COL15A1 (Collagen type XV alpha 1 chain) in Sus scrofa

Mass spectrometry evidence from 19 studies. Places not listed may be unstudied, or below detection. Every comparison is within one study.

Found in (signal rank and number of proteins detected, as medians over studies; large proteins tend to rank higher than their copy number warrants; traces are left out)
* artery; #110 of 2100 (1 study)
* glomerulus; #140 of 1400 (1 study)
* fermented sausage (Sus scrofa with Lactococcus lactis); #260 of 1900 (1 study)
* heart; #520 of 2400 (1 study)
* heart; #450 of 1400 (1 study)
* longissimus dorsi muscle; #920 of 5100 (1 study)
* kidney; #800 of 3300 (1 study)
* heart left ventricle; #720 of 2400 (2 studies, 680 to 760)
* breast; #720 of 2200 (1 study)
* lung; #1300 of 6100 (1 study)
* lung; #1200 of 4600 (1 study)
* lung lower lobe; #1000 of 3200 (1 study)
* lung upper lobe; #1000 of 2900 (1 study)
* pancreas; #1900 of 6500 (2 studies, 1300 to 2600)
* skeletal muscle; #1300 of 3000 (1 study)
* endometrium; #2200 of 5100 (1 study)
* left atrium; #2300 of 5200 (1 study)
* right atrium; #2800 of 5200 (1 study)
* right ventricle; #2900 of 5000 (1 study)
* left ventricle; #3100 of 5000 (1 study)

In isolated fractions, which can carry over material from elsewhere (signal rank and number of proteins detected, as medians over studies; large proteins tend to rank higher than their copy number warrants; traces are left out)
* stomach, extracellular matrix; #97 of 560 (1 study)
* small intestine, extracellular matrix; #120 of 700 (1 study)
* heart, extracellular matrix; #120 of 530 (1 study)
* stomach, decellularized extracellular matrix; #150 of 660 (1 study)
* artery, decellularized extracellular matrix; #310 of 2400 (1 study)
* breast, decellularized extracellular matrix; #240 of 1300 (1 study)

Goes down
* skeletal muscle (tibialis cranialis) of 3.5-month-old pigs; Duchenne muscular dystrophy model (DMD exon 52 deletion) vs wild type: 2.8× (n=3)